# Mus musculus Doc2a (Double C2-like domain-containing protein alpha)

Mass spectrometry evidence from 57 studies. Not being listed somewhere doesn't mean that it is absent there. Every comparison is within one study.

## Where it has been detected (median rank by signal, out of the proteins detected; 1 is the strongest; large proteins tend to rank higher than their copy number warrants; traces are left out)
hypothalamus [#2000 of 6700 (4 studies, 1400 to 3200)]
cortex [#2200 of 6700 (1 study)]
nucleus accumbens [#2000 of 5400 (1 study)]
prefrontal cortex [#2500 of 6200 (3 studies, 2300 to 2900)]
cerebral cortex [#2600 of 6700 (8 studies, middle half 2000 to 3000)]
corpus callosum [#2500 of 5100 (2 studies, 2400 to 2600)]
hippocampus [#3000 of 6800 (10 studies, middle half 2600 to 3800)]
striatum [#3000 of 6500 (5 studies, 1900 to 3800)]
brain [#3000 of 6000 (23 studies, middle half 2500 to 3700)]
thalamus [#4400 of 8800 (1 study)]
forebrain excitatory neurons [#3200 of 4700 (1 study)]
cortical neurons [#5200 of 8600 (1 study)]
primary neurons [#5400 of 9200 (1 study)]
hippocampal neurons [#5200 of 8000 (1 study)]
liver [#7000 of 11000 (1 study)]

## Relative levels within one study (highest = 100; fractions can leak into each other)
cerebral cortex 100, hippocampus 56, cerebellum 44
brain 100, liver 25, kidney 19
frontal cortex 100, striatum 71, tectum 69, hippocampus 54, down to cerebellum 20

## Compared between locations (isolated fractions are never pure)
cerebellum vs frontal cortex — Mus musculus — 5.1x lower (n=8)
dorsal spinal cord vs dorsal root ganglia — Mus musculus — 3.6x higher (n=6)
hippocampus vs cerebral cortex — Mus musculus — 2.2x lower (n=16)
kidney vs brain — Mus musculus — 5.3x lower (n=2)
liver vs brain — Mus musculus — 4x lower (n=2)